**Danio rerio cacybp, Calcyclin-binding protein**

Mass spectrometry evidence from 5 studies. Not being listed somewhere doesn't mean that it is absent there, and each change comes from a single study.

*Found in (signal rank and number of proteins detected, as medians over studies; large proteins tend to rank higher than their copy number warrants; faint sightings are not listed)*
• liver: rank 2600 of 5200 (1 study)
• atrium: rank 3600 of 5300 (1 study)
• larval trunk: rank 3700 of 5700 (1 study)
• PAC2 cells: rank 4100 of 6400 (1 study)

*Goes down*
• day 14 (stationary phase) vs day 8 (exponential phase), in zebrafish PAC2 embryonic cell line cultured cells: 1.6× (n=4)
• day 28 (late stationary phase) vs day 4 (early exponential phase), in zebrafish PAC2 embryonic cell line cultured cells: 2.2× (n=3)
• day 18 (early stationary phase) vs day 7 (mid-exponential phase), in zebrafish PAC2 embryonic cell line cultured cells: 2× (n=3)

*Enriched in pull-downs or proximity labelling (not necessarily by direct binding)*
• AHA-labeled (4 mM, 48 h) vs unlabeled control, in BONCAT (DBCO-agarose click) pull-downs from whole zebrafish larvae: quantified only in AHA 48 h (n=3)